**SEC20 (Protein transport protein SEC20), Saccharomyces cerevisiae [P28791]**

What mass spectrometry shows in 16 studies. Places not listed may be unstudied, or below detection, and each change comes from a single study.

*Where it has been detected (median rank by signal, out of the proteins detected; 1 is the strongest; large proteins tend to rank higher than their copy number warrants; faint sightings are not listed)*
cultured cells	no. 2100 of 3800 (11 studies, middle half 1600 to 2200)

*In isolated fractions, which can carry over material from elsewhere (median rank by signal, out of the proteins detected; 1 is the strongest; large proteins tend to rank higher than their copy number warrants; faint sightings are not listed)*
cultured cells, ER membranes, Elo3 immunoisolation	no. 220 of 2100 (1 study)
cultured cells, ER membranes, Rtn1 immunoisolation	no. 200 of 1600 (1 study)
cultured cells, vacuolar membrane	no. 720 of 2600 (1 study)
cultured cells, carbonate-washed membranes	no. 780 of 2900 (1 study)

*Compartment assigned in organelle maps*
endoplasmic reticulum	yeast cells

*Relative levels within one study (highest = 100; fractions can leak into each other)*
fractions of cultured cells: ER membranes, Rtn1 immunoisolation 100, carbonate-washed membranes 16, crude membranes 6, whole 3

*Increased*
wild-type Saccharomyces cerevisiae cells grown in SCD medium | tunicamycin (4 h) vs untreated | 1.6× (n=4)

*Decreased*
Saccharomyces cerevisiae chemostat cultures at dilution rate 0.2 per hour | nitrogen limitation (C/N 30) vs carbon limitation | 1.5× (n=2)
Saccharomyces cerevisiae chemostat cultures at dilution rate 0.2 per hour | nitrogen limitation (C/N 50) vs carbon limitation | 2× (n=2)
Saccharomyces cerevisiae chemostat cultures at dilution rate 0.2 per hour | nitrogen limitation (C/N 115) vs carbon limitation | 2.3× (n=2)

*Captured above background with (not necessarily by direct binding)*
anti-GFP pull-downs from rapamycin-treated Saccharomyces cerevisiae cells | eGFP-Atg8 pull-down vs untagged control | 2.2× (n=4)

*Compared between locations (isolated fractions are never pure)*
Saccharomyces cerevisiae cells expressing Elo3 bait grown in SCD complete medium | Elo3-isolated ER membranes vs whole cell lysate | 19× higher (n=3)
Saccharomyces cerevisiae cells expressing Rtn1 bait grown in SCD complete medium | Rtn1-isolated ER membranes vs whole cell lysate | 19× higher (n=3)